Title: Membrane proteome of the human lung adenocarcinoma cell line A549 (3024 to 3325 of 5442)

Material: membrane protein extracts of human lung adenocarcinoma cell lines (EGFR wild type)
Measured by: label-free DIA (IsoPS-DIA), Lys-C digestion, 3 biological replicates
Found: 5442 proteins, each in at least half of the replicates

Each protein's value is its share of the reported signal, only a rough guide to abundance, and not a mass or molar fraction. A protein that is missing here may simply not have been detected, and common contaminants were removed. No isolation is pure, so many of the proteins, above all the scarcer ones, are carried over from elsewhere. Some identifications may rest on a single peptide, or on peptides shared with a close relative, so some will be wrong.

UGT2A3 – UDP-glucuronosyltransferase 2A3 [Q6UWM9]: 18 ppm
NT5C – 5'(3')-deoxyribonucleotidase, cytosolic type [Q8TCD5]: 18 ppm
ITPA – Inosine triphosphate pyrophosphatase [Q9BY32]: 18 ppm
RNPS1 – RNA-binding protein with serine-rich domain 1 [Q15287]: 18 ppm
UBR4 – E3 ubiquitin-protein ligase UBR4 [Q5T4S7]: 18 ppm
H1-0 – Histone H1.0 [P07305]: 17 ppm
DNTTIP1 – Deoxynucleotidyltransferase terminal-interacting protein 1 [Q9H147]: 17 ppm
USP11 – Ubiquitin carboxyl-terminal hydrolase 11 [P51784]: 17 ppm
OSGEP – tRNA N6-adenosine threonylcarbamoyltransferase [Q9NPF4]: 17 ppm
EIF3G – Eukaryotic translation initiation factor 3 subunit G [O75821]: 17 ppm
GPC6 – Glypican-6 [Q9Y625]: 17 ppm
GRN – Progranulin [P28799]: 17 ppm
CTSC – Dipeptidyl peptidase 1 [P53634]: 17 ppm
PARP14 – Protein mono-ADP-ribosyltransferase PARP14 [Q460N5]: 17 ppm
PGAP4 – GPI-N-acetylgalactosamine transferase PGAP4 [Q9BRR3]: 17 ppm
HELLS – Lymphoid-specific helicase [Q9NRZ9]: 17 ppm
PLEKHH3 – Pleckstrin homology domain-containing family H member 3 [Q7Z736]: 17 ppm
CAST – Calpastatin [P20810]: 17 ppm
MTX3 – Metaxin-3 [Q5HYI7]: 17 ppm
PPM1G – Protein phosphatase 1G [O15355]: 17 ppm
CCDC86 – Coiled-coil domain-containing protein 86 [Q9H6F5]: 17 ppm
EEF1E1 – Eukaryotic translation elongation factor 1 epsilon-1 [O43324]: 17 ppm
PCDH9 – Protocadherin-9 [Q9HC56]: 17 ppm
SLC5A6 – Sodium-dependent multivitamin transporter [Q9Y289]: 17 ppm
PLRG1 – Pleiotropic regulator 1 [O43660]: 17 ppm
BID – BH3-interacting domain death agonist [P55957]: 17 ppm
FIBP – Acidic fibroblast growth factor intracellular-binding protein [O43427]: 17 ppm
CLDND1 – Claudin domain-containing protein 1 [Q9NY35]: 17 ppm
PCDHA12 – Protocadherin alpha-12 [Q9UN75]: 17 ppm
VMA22 – Vacuolar ATPase assembly protein VMA22 [Q96NT0]: 17 ppm
CDC27 – Cell division cycle protein 27 homolog [P30260]: 17 ppm
PLPP2 – Phospholipid phosphatase 2 [O43688]: 17 ppm
ACIN1 – Apoptotic chromatin condensation inducer in the nucleus [Q9UKV3]: 17 ppm
THBD – Thrombomodulin [P07204]: 17 ppm
UBQLN1 – Ubiquilin-1 [Q9UMX0]: 17 ppm
RPL38 – Large ribosomal subunit protein eL38 [P63173]: 17 ppm
AGPAT4 – 1-acyl-sn-glycerol-3-phosphate acyltransferase delta [Q9NRZ5]: 17 ppm
EIF4E – Eukaryotic translation initiation factor 4E [P06730]: 17 ppm
TMC7 – Transmembrane channel-like protein 7 [Q7Z402]: 17 ppm
SLC27A1 – Long-chain fatty acid transport protein 1 [Q6PCB7]: 17 ppm
POLE3 – DNA polymerase epsilon subunit 3 [Q9NRF9]: 17 ppm
ADAM15 – Disintegrin and metalloproteinase domain-containing protein 15 [Q13444]: 17 ppm
MRE11 – Double-strand break repair protein MRE11 [P49959]: 17 ppm
GOLPH3L – Golgi phosphoprotein 3-like [Q9H4A5]: 17 ppm
CADPS2 – Calcium-dependent secretion activator 2 [Q86UW7]: 17 ppm
PARS2 – Probable proline--tRNA ligase, mitochondrial [Q7L3T8]: 17 ppm
TM7SF2 – Delta(14)-sterol reductase TM7SF2 [O76062]: 17 ppm
CDC42BPA – Serine/threonine-protein kinase MRCK alpha [Q5VT25]: 17 ppm
LMNB2 – Lamin-B2 [Q03252]: 17 ppm
DYNC1LI2 – Cytoplasmic dynein 1 light intermediate chain 2 [O43237]: 17 ppm
FMC1 – Protein FMC1 homolog [Q96HJ9]: 17 ppm
KAT7 – Histone acetyltransferase KAT7 [O95251]: 17 ppm
BMS1 – Ribosome biogenesis protein BMS1 homolog [Q14692]: 17 ppm
BLTP1 – Bridge-like lipid transfer protein family member 1 [Q2LD37]: 17 ppm
PRKCI – Protein kinase C iota type [P41743]: 17 ppm
CRACR2A – EF-hand calcium-binding domain-containing protein 4B [Q9BSW2]: 17 ppm, found in 2 of 3
C5AR1 – C5a anaphylatoxin chemotactic receptor 1 [P21730]: 17 ppm
CDK5 – Cyclin-dependent kinase 5 [Q00535]: 17 ppm
CYP4F12 – Cytochrome P450 4F12 [Q9HCS2]: 17 ppm
TRIM8 – E3 ubiquitin-protein ligase TRIM8 [Q9BZR9]: 17 ppm
PAM – Peptidyl-glycine alpha-amidating monooxygenase [P19021]: 17 ppm
SORL1 – Sortilin-related receptor [Q92673]: 17 ppm
PPID – Peptidyl-prolyl cis-trans isomerase D [Q08752]: 17 ppm
MTFR1 – Mitochondrial fission regulator 1 [Q15390]: 17 ppm
PABPC4 – Polyadenylate-binding protein 4 [Q13310]: 17 ppm
TLN2 – Talin-2 [Q9Y4G6]: 17 ppm
SNX25 – Sorting nexin-25 [Q9H3E2]: 17 ppm
MRPL40 – Large ribosomal subunit protein mL40 [Q9NQ50]: 17 ppm
PAPPA – Pappalysin-1 [Q13219]: 17 ppm
MIGA1 – Mitoguardin 1 [Q8NAN2]: 17 ppm
MED14 – Mediator of RNA polymerase II transcription subunit 14 [O60244]: 17 ppm
SLC4A4 – Electrogenic sodium bicarbonate cotransporter 1 [Q9Y6R1]: 17 ppm
DDX41 – Probable ATP-dependent RNA helicase DDX41 [Q9UJV9]: 17 ppm
MRPS2 – Small ribosomal subunit protein uS2m [Q9Y399]: 17 ppm
CKMT1A – Creatine kinase U-type, mitochondrial [P12532]: 17 ppm
VPS13C – Intermembrane lipid transfer protein VPS13C [Q709C8]: 17 ppm
SFXN5 – Sideroflexin-5 [Q8TD22]: 17 ppm
FXYD2 – Sodium/potassium-transporting ATPase subunit gamma [P54710]: 17 ppm
HK2 – Hexokinase-2 [P52789]: 17 ppm
ADISSP – Adipose-secreted signaling protein [Q9GZN8]: 17 ppm
NPEPL1 – Probable aminopeptidase NPEPL1 [Q8NDH3]: 17 ppm
PIP4P1 – Type 1 phosphatidylinositol 4,5-bisphosphate 4-phosphatase [Q86T03]: 17 ppm
COQ3 – Ubiquinone biosynthesis O-methyltransferase, mitochondrial [Q9NZJ6]: 17 ppm
SETSIP/SET – Protein SETSIP [P0DME0]: 17 ppm
TGFB2 – Transforming growth factor beta-2 proprotein [P61812]: 16 ppm
LRP8 – Low-density lipoprotein receptor-related protein 8 [Q14114]: 16 ppm
DST – Dystonin [Q03001]: 16 ppm
FECH – Ferrochelatase, mitochondrial [P22830]: 16 ppm
SMARCA2 – SWI/SNF-related matrix-associated actin-dependent regulator of chromatin subfamily A member 2 [P51531]: 16 ppm
PPFIBP1 – Liprin-beta-1 [Q86W92]: 16 ppm
LAMTOR4 – Ragulator complex protein LAMTOR4 [Q0VGL1]: 16 ppm
NETO2 – Neuropilin and tolloid-like protein 2 [Q8NC67]: 16 ppm
APOE – Apolipoprotein E [P02649]: 16 ppm
GTF3C1 – General transcription factor 3C polypeptide 1 [Q12789]: 16 ppm
CYP1B1 – Cytochrome P450 1B1 [Q16678]: 16 ppm
SPP1 – Osteopontin [P10451]: 16 ppm
CTPS2 – CTP synthase 2 [Q9NRF8]: 16 ppm
SMCHD1 – Structural maintenance of chromosomes flexible hinge domain-containing protein 1 [A6NHR9]: 16 ppm
RPL39/RPL39P5 – Large ribosomal subunit protein eL39 [P62891]: 16 ppm
HSD3B7 – 3 beta-hydroxysteroid dehydrogenase type 7 [Q9H2F3]: 16 ppm
CHUK – Inhibitor of nuclear factor kappa-B kinase subunit alpha [O15111]: 16 ppm
VPS25 – Vacuolar protein-sorting-associated protein 25 [Q9BRG1]: 16 ppm
CYBA – Cytochrome b-245 light chain [P13498]: 16 ppm
CDIPT – CDP-diacylglycerol--inositol 3-phosphatidyltransferase [O14735]: 16 ppm
NIP7 – 60S ribosome subunit biogenesis protein NIP7 homolog [Q9Y221]: 16 ppm
SBDS – Ribosome maturation protein SBDS [Q9Y3A5]: 16 ppm
TRMT5 – tRNA (guanine(37)-N(1))-methyltransferase [Q32P41]: 16 ppm
DDB2 – DNA damage-binding protein 2 [Q92466]: 16 ppm
PGM2L1 – Glucose 1,6-bisphosphate synthase [Q6PCE3]: 16 ppm
POLR2B – DNA-directed RNA polymerase II subunit RPB2 [P30876]: 16 ppm
GABARAP – Gamma-aminobutyric acid receptor-associated protein [O95166]: 16 ppm
ABHD18/MGAT5B – Protein ABHD18 [Q0P651]: 16 ppm
NHERF1 – Na(+)/H(+) exchange regulatory cofactor NHE-RF1 [O14745]: 16 ppm
GALNT3 – Polypeptide N-acetylgalactosaminyltransferase 3 [Q14435]: 16 ppm
FXYD5 – FXYD domain-containing ion transport regulator 5 [Q96DB9]: 16 ppm
CPNE5 – Copine-5 [Q9HCH3]: 16 ppm
MLYCD – Malonyl-CoA decarboxylase, mitochondrial [O95822]: 16 ppm
ADCK5 – Uncharacterized aarF domain-containing protein kinase 5 [Q3MIX3]: 16 ppm
AHSA1 – Activator of 90 kDa heat shock protein ATPase homolog 1 [O95433]: 16 ppm
SIL1 – Nucleotide exchange factor SIL1 [Q9H173]: 16 ppm
RIN3 – Ras and Rab interactor 3 [Q8TB24]: 16 ppm
EP400 – E1A-binding protein p400 [Q96L91]: 16 ppm
GNL2 – Nucleolar GTP-binding protein 2 [Q13823]: 16 ppm
CBR1 – Carbonyl reductase [NADPH] 1 [P16152]: 16 ppm
TAFAZZIN – Tafazzin [Q16635]: 16 ppm
FZD6 – Frizzled-6 [O60353]: 16 ppm
PTCD2 – Pentatricopeptide repeat-containing protein 2, mitochondrial [Q8WV60]: 16 ppm
SEC23IP – SEC23-interacting protein [Q9Y6Y8]: 16 ppm
SEC24B – Protein transport protein Sec24B [O95487]: 16 ppm
PGM1 – Phosphoglucomutase-1 [P36871]: 16 ppm
GPX1 – Glutathione peroxidase 1 [P07203]: 16 ppm
PPP2R5E – Serine/threonine-protein phosphatase 2A 56 kDa regulatory subunit epsilon isoform [Q16537]: 16 ppm
MTO1 – 5-taurinomethyluridine-[tRNA] synthase subunit MTO1, mitochondrial [Q9Y2Z2]: 16 ppm
GALK1 – Galactokinase [P51570]: 16 ppm
SORCS2 – VPS10 domain-containing receptor SorCS2 [Q96PQ0]: 16 ppm
ABCA7 – Phospholipid-transporting ATPase ABCA7 [Q8IZY2]: 16 ppm
KIFC3 – Kinesin-like protein KIFC3 [Q9BVG8]: 16 ppm
POLR1F – DNA-directed RNA polymerase I subunit RPA43 [Q3B726]: 16 ppm
USP14 – Ubiquitin carboxyl-terminal hydrolase 14 [P54578]: 16 ppm
SUGP2 – SURP and G-patch domain-containing protein 2 [Q8IX01]: 16 ppm
PIGC – Phosphatidylinositol N-acetylglucosaminyltransferase subunit C [Q92535]: 16 ppm
KIF2A – Kinesin-like protein KIF2A [O00139]: 16 ppm
THUMPD3 – tRNA (guanine(6)-N(2))-methyltransferase THUMP3 [Q9BV44]: 16 ppm
DHX37 – Probable ATP-dependent RNA helicase DHX37 [Q8IY37]: 16 ppm
MAP2K1 – Dual specificity mitogen-activated protein kinase kinase 1 [Q02750]: 16 ppm
IL10RB – Interleukin-10 receptor subunit beta [Q08334]: 16 ppm
EIF3J – Eukaryotic translation initiation factor 3 subunit J [O75822]: 16 ppm
CFH – Complement factor H [P08603]: 16 ppm
ABHD17C – Alpha/beta hydrolase domain-containing protein 17C [Q6PCB6]: 16 ppm
PET117 – Protein PET117 homolog, mitochondrial [Q6UWS5]: 16 ppm
ST3GAL1 – CMP-N-acetylneuraminate-beta-galactosamide-alpha-2,3-sialyltransferase 1 [Q11201]: 16 ppm
LLPH – Protein LLP homolog [Q9BRT6]: 16 ppm
VAMP2/VAMP3 – Vesicle-associated membrane protein 2 [P63027]: 16 ppm
SMC5 – Structural maintenance of chromosomes protein 5 [Q8IY18]: 16 ppm
CD276 – CD276 antigen [Q5ZPR3]: 16 ppm
COPS7B – COP9 signalosome complex subunit 7b [Q9H9Q2]: 16 ppm
PRMT5 – Protein arginine N-methyltransferase 5 [O14744]: 16 ppm
SNU13 – NHP2-like protein 1 [P55769]: 16 ppm
INTS11 – Integrator complex subunit 11 [Q5TA45]: 16 ppm
ANP32E – Acidic leucine-rich nuclear phosphoprotein 32 family member E [Q9BTT0]: 16 ppm
RAB7B – Ras-related protein Rab-7b [Q96AH8]: 16 ppm
PTPRS – Receptor-type tyrosine-protein phosphatase S [Q13332]: 16 ppm
UBAC1 – Ubiquitin-associated domain-containing protein 1 [Q9BSL1]: 16 ppm
TIMM22 – Mitochondrial import inner membrane translocase subunit Tim22 [Q9Y584]: 16 ppm
CDK5RAP3 – CDK5 regulatory subunit-associated protein 3 [Q96JB5]: 16 ppm
NRF1 – Nuclear respiratory factor 1 [Q16656]: 15 ppm
EIF3M – Eukaryotic translation initiation factor 3 subunit M [Q7L2H7]: 15 ppm
LAS1L – Ribosomal biogenesis protein LAS1L [Q9Y4W2]: 15 ppm
DYNC1I2 – Cytoplasmic dynein 1 intermediate chain 2 [Q13409]: 15 ppm
XPO5 – Exportin-5 [Q9HAV4]: 15 ppm
EFCAB14 – EF-hand calcium-binding domain-containing protein 14 [O75071]: 15 ppm
COL5A1 – Collagen alpha-1(V) chain [P20908]: 15 ppm
SLC10A4 – Sodium/bile acid cotransporter 4 [Q96EP9]: 15 ppm
EIF3D – Eukaryotic translation initiation factor 3 subunit D [O15371]: 15 ppm
COPS4 – COP9 signalosome complex subunit 4 [Q9BT78]: 15 ppm
RRP8 – Ribosomal RNA-processing protein 8 [O43159]: 15 ppm
KLRG2 – Killer cell lectin-like receptor subfamily G member 2 [A4D1S0]: 15 ppm
BET1L – BET1-like protein [Q9NYM9]: 15 ppm
SRM – Spermidine synthase [P19623]: 15 ppm
UBE2J2 – Ubiquitin-conjugating enzyme E2 J2 [Q8N2K1]: 15 ppm
USP19 – Ubiquitin carboxyl-terminal hydrolase 19 [O94966]: 15 ppm
GRSF1 – G-rich sequence factor 1 [Q12849]: 15 ppm
OAS3 – 2'-5'-oligoadenylate synthase 3 [Q9Y6K5]: 15 ppm
CCNYL1 – Cyclin-Y-like protein 1 [Q8N7R7]: 15 ppm
CCDC191 – Coiled-coil domain-containing protein 191 [Q8NCU4]: 15 ppm
RRP1 – Ribosomal RNA processing protein 1 homolog A [P56182]: 15 ppm
NDC80 – Kinetochore protein NDC80 homolog [O14777]: 15 ppm
PNPLA8 – Calcium-independent phospholipase A2-gamma [Q9NP80]: 15 ppm
STX18 – Syntaxin-18 [Q9P2W9]: 15 ppm
PPAT – Amidophosphoribosyltransferase [Q06203]: 15 ppm
TCERG1 – Transcription elongation regulator 1 [O14776]: 15 ppm
CLYBL – Citramalyl-CoA lyase, mitochondrial [Q8N0X4]: 15 ppm
GSK3A – Glycogen synthase kinase-3 alpha [P49840]: 15 ppm
TMEM138 – Transmembrane protein 138 [Q9NPI0]: 15 ppm
STS – Steryl-sulfatase [P08842]: 15 ppm
MSH3 – DNA mismatch repair protein Msh3 [P20585]: 15 ppm
MREG – Melanoregulin [Q8N565]: 15 ppm
SRPK2 – SRSF protein kinase 2 [P78362]: 15 ppm
CREB3L2 – Cyclic AMP-responsive element-binding protein 3-like protein 2 [Q70SY1]: 15 ppm
MUC5AC – Mucin-5AC [P98088]: 15 ppm
STAG2 – Cohesin subunit SA-2 [Q8N3U4]: 15 ppm
HDHD5 – Haloacid dehalogenase-like hydrolase domain-containing 5 [Q9BXW7]: 15 ppm
PRPF31 – U4/U6 small nuclear ribonucleoprotein Prp31 [Q8WWY3]: 15 ppm
ALDOC – Fructose-bisphosphate aldolase C [P09972]: 15 ppm
NUP62 – Nuclear pore glycoprotein p62 [P37198]: 15 ppm
FBXL2 – F-box/LRR-repeat protein 2 [Q9UKC9]: 15 ppm
ADCK1 – AarF domain-containing protein kinase 1 [Q86TW2]: 15 ppm
ZMYM3 – Zinc finger MYM-type protein 3 [Q14202]: 15 ppm
EML4 – Echinoderm microtubule-associated protein-like 4 [Q9HC35]: 15 ppm
HSPA14 – Heat shock 70 kDa protein 14 [Q0VDF9]: 15 ppm
GTF3C5 – General transcription factor 3C polypeptide 5 [Q9Y5Q8]: 15 ppm
PNKP – Bifunctional polynucleotide phosphatase/kinase [Q96T60]: 15 ppm
CFAP20 – Cilia- and flagella-associated protein 20 [Q9Y6A4]: 15 ppm
EPN1 – Epsin-1 [Q9Y6I3]: 15 ppm
PALLD – Palladin [Q8WX93]: 15 ppm
EDEM1 – ER degradation-enhancing alpha-mannosidase-like protein 1 [Q92611]: 15 ppm
SLC19A2 – Thiamine transporter 1 [O60779]: 15 ppm
RFTN1 – Raftlin [Q14699]: 15 ppm
PEBP1 – Phosphatidylethanolamine-binding protein 1 [P30086]: 15 ppm
UBTD2 – Ubiquitin domain-containing protein 2 [Q8WUN7]: 15 ppm
GNL3L – Guanine nucleotide-binding protein-like 3-like protein [Q9NVN8]: 15 ppm
STX10 – Syntaxin-10 [O60499]: 15 ppm
CSNK1G2 – Casein kinase I isoform gamma-2 [P78368]: 15 ppm
BAX – Apoptosis regulator BAX [Q07812]: 15 ppm
ABCA1 – Phospholipid-transporting ATPase ABCA1 [O95477]: 15 ppm
RNPEP – Aminopeptidase B [Q9H4A4]: 15 ppm
PICALM – Phosphatidylinositol-binding clathrin assembly protein [Q13492]: 15 ppm
AAR2 – Protein AAR2 homolog [Q9Y312]: 15 ppm
WDR43 – WD repeat-containing protein 43 [Q15061]: 15 ppm
COPS5 – COP9 signalosome complex subunit 5 [Q92905]: 15 ppm
PTPN23 – Tyrosine-protein phosphatase non-receptor type 23 [Q9H3S7]: 15 ppm
RMDN1 – Regulator of microtubule dynamics protein 1 [Q96DB5]: 15 ppm
HAGH – Hydroxyacylglutathione hydrolase, mitochondrial [Q16775]: 15 ppm
OS9 – Protein OS-9 [Q13438]: 15 ppm
THSD4 – Thrombospondin type-1 domain-containing protein 4 [Q6ZMP0]: 15 ppm
TGFBR3 – Transforming growth factor beta receptor type 3 [Q03167]: 15 ppm
GK – Glycerol kinase [P32189]: 15 ppm
COQ8A – Atypical kinase COQ8A, mitochondrial [Q8NI60]: 15 ppm
BDKRB2 – B2 bradykinin receptor [P30411]: 14 ppm
P3H4 – Endoplasmic reticulum protein SC65 [Q92791]: 14 ppm
RNMT – mRNA cap guanine-N(7) methyltransferase [O43148]: 14 ppm
SLC39A11 – Zinc transporter ZIP11 [Q8N1S5]: 14 ppm
NAP1L4 – Nucleosome assembly protein 1-like 4 [Q99733]: 14 ppm
GMPPA – Mannose-1-phosphate guanylyltransferase regulatory subunit alpha [Q96IJ6]: 14 ppm
SYK – Tyrosine-protein kinase SYK [P43405]: 14 ppm, found in 2 of 3
NECTIN3 – Nectin-3 [Q9NQS3]: 14 ppm
MSI2 – RNA-binding protein Musashi homolog 2 [Q96DH6]: 14 ppm
TTC7A – Tetratricopeptide repeat protein 7A [Q9ULT0]: 14 ppm
NOTCH3 – Neurogenic locus notch homolog protein 3 [Q9UM47]: 14 ppm
PUSL1 – tRNA pseudouridine synthase-like 1 [Q8N0Z8]: 14 ppm
AQR – RNA helicase aquarius [O60306]: 14 ppm
DPY19L3 – Protein C-mannosyl-transferase DPY19L3 [Q6ZPD9]: 14 ppm
POLR1B – DNA-directed RNA polymerase I subunit RPA2 [Q9H9Y6]: 14 ppm
LDAH – Lipid droplet-associated hydrolase [Q9H6V9]: 14 ppm
CUL5 – Cullin-5 [Q93034]: 14 ppm
B4GALT6 – Beta-1,4-galactosyltransferase 6 [Q9UBX8]: 14 ppm
AK1 – Adenylate kinase isoenzyme 1 [P00568]: 14 ppm
LRBA – Lipopolysaccharide-responsive and beige-like anchor protein [P50851]: 14 ppm
NDRG3 – Protein NDRG3 [Q9UGV2]: 14 ppm
TMCC1 – Transmembrane and coiled-coil domains protein 1 [O94876]: 14 ppm
SRRM2 – Serine/arginine repetitive matrix protein 2 [Q9UQ35]: 14 ppm
DNAJC18 – DnaJ homolog subfamily C member 18 [Q9H819]: 14 ppm
PIR – Pirin [O00625]: 14 ppm
THOC5 – THO complex subunit 5 [Q13769]: 14 ppm
COL5A2 – Collagen alpha-2(V) chain [P05997]: 14 ppm
CCNK – Cyclin-K [O75909]: 14 ppm
SAE1 – SUMO-activating enzyme subunit 1 [Q9UBE0]: 14 ppm
TBCD – Tubulin-specific chaperone D [Q9BTW9]: 14 ppm
ATP6V1H – V-type proton ATPase subunit H [Q9UI12]: 14 ppm
B3GNT2 – N-acetyllactosaminide beta-1,3-N-acetylglucosaminyltransferase 2 [Q9NY97]: 14 ppm
RBM42 – RNA-binding protein 42 [Q9BTD8]: 14 ppm
GPT2 – Alanine aminotransferase 2 [Q8TD30]: 14 ppm
ENDOG – Endonuclease G, mitochondrial [Q14249]: 14 ppm
EFHD2 – EF-hand domain-containing protein D2 [Q96C19]: 14 ppm
BFAR – Bifunctional apoptosis regulator [Q9NZS9]: 14 ppm
SIDT1 – SID1 transmembrane family member 1 [Q9NXL6]: 14 ppm
CNPY3 – Protein canopy homolog 3 [Q9BT09]: 14 ppm
TBC1D20 – TBC1 domain family member 20 [Q96BZ9]: 14 ppm
SNX6 – Sorting nexin-6 [Q9UNH7]: 14 ppm
CPSF7 – Cleavage and polyadenylation specificity factor subunit 7 [Q8N684]: 14 ppm
XPO7 – Exportin-7 [Q9UIA9]: 14 ppm
PNO1 – RNA-binding protein PNO1 [Q9NRX1]: 14 ppm
EVA1C – Protein eva-1 homolog C [P58658]: 14 ppm
TRIM33 – E3 ubiquitin-protein ligase TRIM33 [Q9UPN9]: 14 ppm
BPNT1 – 3'(2'),5'-bisphosphate nucleotidase 1 [O95861]: 14 ppm
CAPG – Macrophage-capping protein [P40121]: 14 ppm
CHMP3 – Charged multivesicular body protein 3 [Q9Y3E7]: 14 ppm
SLC30A7 – Zinc transporter 7 [Q8NEW0]: 14 ppm
MGME1 – Mitochondrial genome maintenance exonuclease 1 [Q9BQP7]: 14 ppm
TRAPPC5 – Trafficking protein particle complex subunit 5 [Q8IUR0]: 14 ppm
TMTC2 – Protein O-mannosyl-transferase TMTC2 [Q8N394]: 14 ppm
TXLNA – Alpha-taxilin [P40222]: 14 ppm
BCKDHA – 2-oxoisovalerate dehydrogenase subunit alpha, mitochondrial [P12694]: 14 ppm
TEX10 – Testis-expressed protein 10 [Q9NXF1]: 14 ppm
BAG5 – BAG family molecular chaperone regulator 5 [Q9UL15]: 14 ppm
NUMB – Protein numb homolog [P49757]: 14 ppm
ALG13 – UDP-N-acetylglucosamine transferase subunit ALG13 [Q9NP73]: 14 ppm
HNRNPF – Heterogeneous nuclear ribonucleoprotein F [P52597]: 14 ppm
BAIAP2 – BAR/IMD domain-containing adapter protein 2 [Q9UQB8]: 14 ppm
STX5 – Syntaxin-5 [Q13190]: 14 ppm
ESD – S-formylglutathione hydrolase [P10768]: 14 ppm
CD40 – Tumor necrosis factor receptor superfamily member 5 [P25942]: 14 ppm